Gallus gallus EIF5 (Eukaryotic translation initiation factor 5) [Q5ZIE0]

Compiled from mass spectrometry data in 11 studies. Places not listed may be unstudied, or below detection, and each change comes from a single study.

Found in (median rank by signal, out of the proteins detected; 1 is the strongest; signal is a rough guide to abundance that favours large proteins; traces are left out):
- midbrain — rank 360 of 5800 (1 study)
- DT40 cells — rank 450 of 5100 (2 studies, 390 to 510)
- chondrogenic micromass culture — rank 490 of 5900 (1 study)
- bursa of Fabricius (Gallus gallus with Reticuloendotheliosis virus) — rank 690 of 5600 (1 study)
- brain — rank 860 of 6300 (1 study)
- liver — rank 970 of 5300 (1 study)
- breast muscle — rank 580 of 1300 (1 study)
- embryonic fibroblasts — rank 880 of 2300 (1 study)

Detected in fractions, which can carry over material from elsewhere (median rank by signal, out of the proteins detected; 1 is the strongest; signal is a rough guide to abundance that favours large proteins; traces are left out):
- DT40 cells, chromatin — rank 1500 of 5700 (1 study)

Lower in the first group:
- day 6 vs day 1 of chondrogenic culture, in chondrogenic micromass cultures from chicken embryonic limb bud chondroprogenitor cells: 4× (n=3)

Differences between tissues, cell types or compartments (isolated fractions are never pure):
- migrasomes (collagen) vs cell body, in Gallus gallus embryo cells: 1.6× lower (n=3)
- migrasomes (trypsin) vs cell body, in Gallus gallus embryo cells: 1.8× lower (n=2)

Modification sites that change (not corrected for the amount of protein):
- S390+S391 phosphorylation (A0A1L1RSN3): diapause (cold storage at 16 °C for about a week) vs fresh, in chicken embryos (blastoderm): 1.8× higher (n=3)